Caenorhabditis elegans sel-9 (Suppressor/enhancer of lin-12 protein 9) [O17528]

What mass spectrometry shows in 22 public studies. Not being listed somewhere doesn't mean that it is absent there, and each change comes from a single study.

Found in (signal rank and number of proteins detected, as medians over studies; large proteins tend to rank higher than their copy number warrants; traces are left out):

L4 larva [rank 880 of 6000 (1 study)]
whole body [rank 1200 of 5200 (6 studies, 730 to 2300)]
whole animal [rank 1200 of 5000 (3 studies, 970 to 1700)]
young adult [rank 1200 of 4900 (3 studies, 710 to 1300)]
intestine [rank 860 of 2100 (1 study)]
gravid adult [rank 1200 of 3400 (1 study)]
larva [rank 1400 of 3300 (1 study)]
gonad [rank 1500 of 2500 (1 study)]
whole organism [rank 2000 of 4500 (5 studies, 1000 to 2800)]
adult worm [rank 1400 of 2100 (1 study)]
dauer larva [rank 1800 of 3100 (1 study)]

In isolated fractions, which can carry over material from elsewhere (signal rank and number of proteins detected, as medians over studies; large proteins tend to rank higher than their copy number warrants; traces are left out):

L4 larva, mitochondria [rank 320 of 5900 (1 study)]

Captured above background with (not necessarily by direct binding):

GCN-1 pull-down vs N2 control [GFP-Trap pull-downs from Caenorhabditis elegans]: quantified only in GCN-1 IP (n=3)

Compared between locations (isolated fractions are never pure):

gonad vs intestine, single-worm tissue [Caenorhabditis elegans]: 3.7x lower (n=6)
gonad vs intestine, tissue pooled from five worms [Caenorhabditis elegans]: 3.2x lower (n=4)
gonad vs intestine [Caenorhabditis elegans]: 3.7x lower (n=3)